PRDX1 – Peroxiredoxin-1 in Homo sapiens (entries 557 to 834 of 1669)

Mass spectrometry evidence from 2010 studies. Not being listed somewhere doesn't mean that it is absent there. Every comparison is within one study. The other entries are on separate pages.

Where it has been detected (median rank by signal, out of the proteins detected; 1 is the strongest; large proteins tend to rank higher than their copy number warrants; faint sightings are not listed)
• hippocampal graft (Homo sapiens with Mus musculus); rank 100 of 7600 (1 study)
• sensorimotor cortex; rank 67 of 3200 (1 study)
• OE33 cells; rank 80 of 4600 (2 studies, 62 to 98)
• WM989-A6-G3 cells; rank 20 of 280 (1 study)
• SNU-475 cells; rank 38 of 1000 (1 study)
• MAST109 cells; rank 110 of 8700 (1 study)
• oral squamous cell carcinoma tissue; rank 49 of 1700 (1 study)
• conventional CD4+ T cells; rank 65 of 3000 (1 study)
• frontal lobe; rank 65 of 3000 (1 study)
• SK-MEL-28 cells; rank 67 of 3100 (1 study)
• GP2d cells; rank 95 of 6200 (1 study)
• thymus; rank 67 of 3100 (1 study)
• naive T cells; rank 89 of 5400 (1 study)
• MOLT-4 cells; rank 90 of 5600 (2 studies, 53 to 130)
• lung alveoli; rank 50 of 1700 (1 study)
• VCaP cells; rank 100 of 7100 (1 study)
• HFFF2 cells (Homo sapiens with Human betaherpesvirus 5); rank 100 of 6800 (1 study)
• LNCaP-abl cells; rank 53 of 1900 (1 study)
• head and neck squamous cell carcinoma tumor; rank 120 of 9200 (1 study)
• ovarian carcinoma; rank 82 of 4400 (1 study)
• monocyte-derived dendritic cells; rank 57 of 2100 (1 study)
• fibroblastic foci; rank 56 of 2000 (2 studies, 52 to 59)
• hTERT RPE-1 cells; rank 100 of 7100 (3 studies, 48 to 280)
• synovial fibroblasts; rank 58 of 2200 (3 studies, 18 to 90)
• melanoma tumor; rank 65 of 2700 (1 study)
• prostate cancer organoids; rank 100 of 7100 (1 study)
• SK-HEP-1 cells; rank 76 of 3600 (1 study)
• KARPAS-45 cells; rank 73 of 3400 (1 study)
• OMM2.5 cells; rank 73 of 3400 (1 study)
• Calu-3 cells; rank 110 of 7400 (2 studies, 29 to 190)
• SIG-M5 cells; rank 97 of 5800 (1 study)
• cancer-associated fibroblasts; rank 100 of 6700 (2 studies, 25 to 180)
• tumor; rank 100 of 6200 (1 study)
• EBC-1 cells; rank 90 of 5000 (2 studies, 77 to 100)
• SK-MEL-239 cells; rank 88 of 4700 (1 study)
• bone marrow leukemic blasts; rank 60 of 2200 (1 study)
• iPSC-derived astrocytes; rank 110 of 6800 (3 studies, 32 to 200)
• BT40 cells; rank 88 of 4600 (1 study)
• HFFF-TERT fibroblasts (Homo sapiens with Vaccinia virus); rank 110 of 6900 (2 studies, 72 to 140)
• trigeminal ganglion; rank 62 of 2300 (1 study)
• neural stem cell spheroids; rank 67 of 2600 (1 study)
• cerebellar cortex; rank 44 of 1100 (2 studies, 41 to 47)
• mature scar; rank 49 of 1400 (1 study)
• BE(2)-C cells; rank 96 of 5400 (2 studies, 32 to 160)
• placenta barrier model; rank 110 of 7000 (1 study)
• LN-229 cells; rank 58 of 2000 (2 studies, 45 to 72)
• memory T cells; rank 99 of 5500 (1 study)
• T2 cells; rank 92 of 4700 (1 study)
• vertebra; rank 100 of 5700 (1 study)
• colon; rank 71 of 2700 (9 studies, middle half 55 to 92)
• red blood cells; rank 30 of 490 (9 studies, middle half 28 to 37)
• dorsal subventricular zone; rank 38 of 770 (1 study)
• dorsolateral prefrontal cortex; rank 73 of 2800 (1 study)
• cerebellar white matter; rank 41 of 890 (1 study)
• cerebellum; rank 84 of 3700 (5 studies, 47 to 300)
• RPE1 cells; rank 75 of 3000 (6 studies, 35 to 160)
• HFFF-TERT fibroblasts; rank 110 of 6900 (2 studies, 68 to 160)
• Hep3B2.1-7 cells; rank 110 of 6600 (1 study)
• testis; rank 86 of 3900 (2 studies, 66 to 110)
• 3D intestinal model (Homo sapiens with Entamoeba histolytica); rank 49 of 1200 (1 study)
• cortical organoids; rank 98 of 4900 (4 studies, 61 to 360)
• AMO-1 cells; rank 88 of 3900 (2 studies, 76 to 100)
• brain capillary; rank 28 of 390 (1 study)
• amnion; rank 65 of 2100 (1 study)
• HFE cells; rank 58 of 1700 (1 study)
• KKU-100 cells; rank 16 of 130 (1 study)
• pancreatic β-like cell spheroids; rank 69 of 2400 (1 study)
• teratoma; rank 83 of 3400 (1 study)
• proximal colon; rank 56 of 1600 (1 study)
• SK-N-SH cells (Homo sapiens with Severe acute respiratory syndrome coronavirus 2); rank 97 of 4600 (1 study)
• liver spheroids; rank 87 of 3700 (2 studies, 85 to 89)
• diffuse intrinsic pontine glioma cells; rank 73 of 2600 (1 study)
• bone marrow stromal stem cells; rank 87 of 3700 (1 study)
• KBM-7 cells; rank 120 of 7500 (1 study)
• pancreatic tumor; rank 73 of 2600 (3 studies, 56 to 130)
• amygdala; rank 60 of 1700 (1 study)
• SU.86.86 cells; rank 130 of 7900 (1 study)
• bone marrow; rank 91 of 3800 (2 studies, 75 to 110)
• ileal surface epithelium; rank 48 of 1100 (1 study)
• limbal epithelial stem cells; rank 95 of 4100 (1 study)
• distal colon; rank 59 of 1600 (1 study)
• seminal vesicle; rank 64 of 1800 (1 study)
• Capan-2 cells; rank 74 of 2400 (3 studies, 63 to 98)
• UM-UC-3 cells; rank 97 of 4100 (2 studies, 32 to 160)
• temporal artery; rank 98 of 4200 (1 study)
• bronchoalveolar lavage fluid; rank 65 of 1800 (5 studies, 34 to 130)
• aortic valve; rank 94 of 3800 (1 study)
• dental pulp; rank 45 of 870 (1 study)
• 3D intestinal model; rank 50 of 1100 (1 study)
• spleen; rank 87 of 3200 (1 study)
• T-ALL cells; rank 110 of 4800 (2 studies, 33 to 180)
• ovary; rank 92 of 3600 (2 studies, 68 to 120)
• stratum corneum; rank 66 of 1800 (2 studies, 54 to 78)
• hepatocytes; rank 92 of 3500 (7 studies, 49 to 190)
• parietal cortex; rank 94 of 3700 (1 study)
• AML cells; rank 120 of 5800 (4 studies, 13 to 150)
• placental villi (Homo sapiens with Zika virus); rank 88 of 3200 (1 study)
• urinary bladder; rank 86 of 3100 (2 studies, 72 to 100)
• HGEK-16 gingival keratinocytes (Homo sapiens with Aggregatibacter aphrophilus); rank 90 of 3300 (1 study)
• HK-2 cells (Homo sapiens with Severe acute respiratory syndrome coronavirus 2); rank 100 of 4300 (1 study)
• differentiated SH-SY5Y cells; rank 57 of 1300 (1 study)
• RD cells (Homo sapiens with Enterovirus A71); rank 81 of 2600 (1 study)
• NB1 cells; rank 150 of 8300 (2 studies, 21 to 270)
• placental villi; rank 91 of 3200 (1 study)
• RC-K8 cells; rank 140 of 7800 (1 study)
• right atrial appendage; rank 100 of 3900 (1 study)
• pluripotent stem cell-derived neurons; rank 100 of 4100 (1 study)
• meninges; rank 85 of 2800 (2 studies, 70 to 100)
• paraganglioma; rank 95 of 3500 (1 study)
• glioma stem cells; rank 140 of 7000 (3 studies, 16 to 150)
• reticulocytes; rank 56 of 1200 (1 study)
• epithelial cells; rank 88 of 2900 (1 study)
• bone marrow stromal cells; rank 88 of 2800 (2 studies, 44 to 130)
• SUIT-2.028 cells; rank 69 of 1700 (1 study)
• colon submucosa/wall; rank 91 of 3000 (1 study)
• anus; rank 84 of 2600 (1 study)
• HGEK-16 gingival keratinocytes (Homo sapiens with Aggregatibacter aphrophilus with Aggregatibacter actinomycetemcomitans); rank 96 of 3300 (1 study)
• CD8+ T cell clones; rank 89 of 2800 (1 study)
• tumor-associated macrophages; rank 110 of 4700 (2 studies, 33 to 200)
• myocardium; rank 89 of 2800 (1 study)
• SF188 cells; rank 88 of 2800 (1 study)
• infrarenal aorta; rank 81 of 2300 (1 study)
• dermis; rank 80 of 2300 (3 studies, 32 to 100)
• iPSC-derived neural stem cells (Homo sapiens with Zika virus); rank 65 of 1500 (1 study)
• NCI-H292 cells; rank 76 of 2000 (1 study)
• left atrial appendage; rank 79 of 2200 (1 study)
• bladder cancer cell lines; rank 120 of 4900 (1 study)
• CD8+ T cells; rank 84 of 2400 (4 studies, 62 to 100)
• valve interstitial cells; rank 150 of 7600 (1 study)
• metastatic pancreatic ductal adenocarcinoma tumor; rank 150 of 7000 (1 study)
• occipital cortex; rank 110 of 3800 (1 study)
• lymph node; rank 79 of 2000 (1 study)
• A549 cells (Homo sapiens with Human adenovirus C serotype 5); rank 130 of 5600 (1 study)
• mammary epithelial and breast cancer cell lines; rank 120 of 4300 (1 study)
• subplate; rank 52 of 830 (1 study)
• RH36 cells; rank 120 of 4300 (1 study)
• prostate cancer cells; rank 120 of 4500 (4 studies, 20 to 190)
• craniopharyngioma; rank 110 of 3600 (1 study)
• synovial membrane; rank 150 of 7000 (1 study)
• dermal interstitial fluid; rank 66 of 1300 (1 study)
• meibomian gland carcinoma cells; rank 110 of 3800 (1 study)
• inner limiting membrane; rank 48 of 670 (1 study)
• peripheral blood leukemia cells; rank 140 of 5600 (3 studies, 130 to 160)
• tubulointerstitium; rank 67 of 1300 (1 study)
• iPSC-derived endothelial cells; rank 150 of 6700 (1 study)
• small intestine epithelium; rank 56 of 890 (1 study)
• embryoid bodies; rank 160 of 7200 (1 study)
• skeletal muscle myotubes; rank 110 of 3400 (2 studies, 47 to 170)
• HGEK-16 gingival keratinocytes (Homo sapiens with Aggregatibacter actinomycetemcomitans); rank 110 of 3300 (1 study)
• breast cell lines; rank 92 of 2300 (1 study)
• right atrium; rank 140 of 5200 (2 studies, 88 to 190)
• prostate tumor orthograft (Homo sapiens with Mus musculus); rank 100 of 3000 (1 study)
• bone marrow reticulocytes; rank 80 of 1700 (1 study)
• epidermis; rank 73 of 1400 (6 studies, 34 to 90)
• peripheral blood mononuclear cells; rank 150 of 5900 (5 studies, 90 to 250)
• visceral adipose tissue; rank 92 of 2300 (3 studies, 41 to 110)
• HCA2 fibroblasts; rank 86 of 2000 (1 study)
• olfactory mucosa; rank 110 of 3300 (1 study)
• Ewing sarcoma xenograft tumors (Homo sapiens with Mus musculus); rank 150 of 5600 (1 study)
• bile; rank 88 of 2000 (2 studies, 70 to 110)
• HGEK-16 gingival keratinocytes; rank 110 of 3100 (1 study)
• pancreatic tumor stroma; rank 87 of 1900 (1 study)
• urothelial cells (Homo sapiens with BK polyomavirus); rank 170 of 7500 (1 study)
• gingival crevicular fluid (Homo sapiens with microbial community); rank 99 of 2500 (1 study)
• iPS cells; rank 120 of 3400 (5 studies, 30 to 250)
• urothelial cells; rank 170 of 7500 (1 study)
• THP-1 macrophages (Homo sapiens with Vaccinia virus); rank 170 of 7200 (1 study)
• thrombus; rank 85 of 1800 (2 studies, 21 to 150)
• OCI-AML3 cells; rank 130 of 4300 (3 studies, 84 to 160)
• luminal progenitor cells; rank 160 of 5800 (1 study)
• skin; rank 86 of 1800 (16 studies, middle half 60 to 130)
• lateral ganglionic eminence; rank 57 of 770 (1 study)
• nasal mucosa; rank 100 of 2400 (2 studies, 63 to 140)
• medial ganglionic eminence; rank 57 of 760 (1 study)
• NCI-H660 cells; rank 200 of 9500 (1 study)
• striatum; rank 60 of 840 (1 study)
• pancreas; rank 120 of 3600 (6 studies, 18 to 220)
• buccal epithelial cells; rank 44 of 440 (1 study)
• cultured breast cell line; rank 170 of 6900 (1 study)
• bone marrow mesenchymal stem cells; rank 130 of 4000 (3 studies, 32 to 460)
• colon mucosa; rank 130 of 3700 (4 studies, 57 to 170)
• BT12 cells; rank 100 of 2400 (1 study)
• NCM460 cells; rank 78 of 1300 (1 study)
• imBMEP-A cells; rank 130 of 3500 (1 study)
• HSMM-C3 cells; rank 140 of 4100 (1 study)
• HLE-B3 cells; rank 150 of 4600 (1 study)
• Patu-T cells; rank 110 of 2800 (1 study)
• spinal cord; rank 62 of 820 (1 study)
• iPSC-derived skeletal muscle cells; rank 74 of 1200 (1 study)
• occipital artery; rank 140 of 4200 (1 study)
• proximal tubular epithelial cells; rank 180 of 6400 (1 study)
• KM12L4a cells; rank 160 of 5600 (1 study)
• LM2 cells; rank 190 of 7400 (1 study)
• meningioma; rank 72 of 1100 (3 studies, 63 to 160)
• subcutaneous adipose tissue; rank 120 of 3100 (4 studies, 46 to 140)
• pancreatic islets; rank 150 of 4700 (3 studies, 91 to 180)
• HFFF2 cells; rank 180 of 6700 (1 study)
• cortical neurons; rank 100 of 2200 (1 study)
• cervical squamous cell carcinoma cells; rank 180 of 6300 (1 study)
• pelvis; rank 170 of 5400 (1 study)
• MCF7 and T47D cells; rank 200 of 7400 (1 study)
• umbilical cord blood; rank 110 of 2200 (1 study)
• RT-112 cells; rank 120 of 2600 (2 studies, 54 to 180)
• breast; rank 110 of 2300 (6 studies, 64 to 160)
• monocytes (Homo sapiens with Zika virus); rank 120 of 2800 (1 study)
• monocytes; rank 120 of 2900 (4 studies, 120 to 140)
• prefrontal cortex; rank 93 of 1600 (3 studies, 21 to 110)
• OSU-CLL cells; rank 67 of 840 (1 study)
• semen; rank 82 of 1300 (2 studies, 76 to 88)
• interventricular septum; rank 170 of 5400 (1 study)
• sperm; rank 120 of 2600 (9 studies, middle half 80 to 140)
• rectal cancer; rank 150 of 4000 (1 study)
• intestine; rank 110 of 2400 (2 studies, 89 to 140)
• HSC-6 cells; rank 130 of 3200 (1 study)
• epidermal keratinocytes; rank 130 of 2900 (3 studies, 34 to 310)
• CD4+ T cells; rank 120 of 2700 (5 studies, 65 to 300)
• neural retina; rank 67 of 810 (1 study)
• ovarian clear cell carcinoma cells; rank 180 of 6100 (1 study)
• gingival crevicular fluid; rank 70 of 880 (1 study)
• sweat; rank 72 of 920 (2 studies, 69 to 76)
• glomerulus; rank 97 of 1600 (6 studies, 37 to 210)
• right ventricle myocardium; rank 120 of 2600 (1 study)
• peripheral blood AML blasts; rank 180 of 5500 (1 study)
• skin dermal-epidermal junction; rank 73 of 920 (1 study)
• adipose-derived stem cells; rank 140 of 3100 (1 study)
• arterial media; rank 63 of 670 (1 study)
• BPH1 cells; rank 97 of 1600 (1 study)
• duodenum; rank 92 of 1300 (2 studies, 23 to 160)
• appendix; rank 110 of 2000 (1 study)
• OKF6/TERT1 cells; rank 160 of 4100 (1 study)
• HEK293T cells (Homo sapiens with Human immunodeficiency virus 1); rank 71 of 800 (1 study)
• cartilage; rank 63 of 620 (1 study)
• heart; rank 120 of 2400 (6 studies, 92 to 180)
• uterine fluid; rank 130 of 2400 (1 study)
• internal thoracic artery endothelial cells; rank 140 of 3000 (1 study)
• CuFi-5 cells; rank 160 of 3700 (1 study)
• astrocytes (Homo sapiens with Severe acute respiratory syndrome coronavirus 2); rank 190 of 5600 (1 study)
• cultured adipocytes; rank 200 of 6000 (1 study)
• OMM2.3 cells; rank 150 of 3300 (1 study)
• ACH-3P cells; rank 130 of 2600 (1 study)
• NB4 cells; rank 180 of 4900 (2 studies, 58 to 310)
• carotid atherosclerotic plaque; rank 140 of 3000 (2 studies, 140 to 150)
• GSC456 glioblastoma stem cells; rank 220 of 7000 (1 study)
• MKL-1 cells (Homo sapiens with Merkel cell polyomavirus); rank 160 of 3900 (1 study)
• sonicate fluid; rank 110 of 1900 (2 studies, 100 to 130)
• exocrine pancreas parenchyma; rank 130 of 2500 (1 study)
• WaGa cells (Homo sapiens with Merkel cell polyomavirus); rank 170 of 4200 (1 study)
• abdominal aorta; rank 65 of 600 (1 study)
• Flp-In T-REx 293 cells; rank 240 of 8300 (1 study)
• breast lobules; rank 80 of 900 (1 study)
• retinal pigment epithelium; rank 220 of 7100 (1 study)
• intracranial artery; rank 55 of 420 (1 study)
• soleus muscle; rank 180 of 4700 (2 studies, 160 to 210)
• gingival epithelial cells; rank 91 of 1100 (1 study)
• carotid artery; rank 94 of 1200 (2 studies, 91 to 98)
• skeletal muscle; rank 120 of 2100 (17 studies, middle half 110 to 160)
• adipocytes; rank 170 of 3700 (2 studies, 59 to 280)
• left ventricle; rank 210 of 5600 (4 studies, 160 to 300)
• U1 cells (Homo sapiens with Human immunodeficiency virus 1); rank 220 of 6400 (1 study)
• saliva (microbial community with Homo sapiens); rank 99 of 1200 (2 studies, 93 to 100)
• bile duct; rank 150 of 2800 (2 studies, 54 to 240)
• metastatic tumor; rank 130 of 2100 (1 study)
• KMS-34 cells; rank 190 of 4700 (1 study)
• seminal plasma; rank 80 of 780 (1 study)
• ARPE-19 cells; rank 230 of 6600 (2 studies, 55 to 410)
• pancreatic stroma; rank 130 of 2000 (1 study)
• HEK293T cells (Homo sapiens with Human immunodeficiency virus 2); rank 83 of 820 (1 study)
• femoral artery; rank 180 of 3600 (1 study)
• vagina (microbial community with Homo sapiens); rank 67 of 520 (1 study)
• pelvis bone marrow; rank 220 of 5500 (1 study)
• stem cell-derived cerebral organoids; rank 220 of 5600 (1 study)
• Tig120 fibroblasts; rank 180 of 3500 (1 study)
• heart left ventricle; rank 190 of 4000 (4 studies, 130 to 330)
• outer annulus fibrosus; rank 120 of 1500 (1 study)
• skin epidermis; rank 46 of 240 (1 study)
• PeTa cells; rank 180 of 3700 (1 study)
• SGBS preadipocytes; rank 150 of 2600 (1 study)
• prostate tumor xenograft; rank 120 of 1500 (1 study)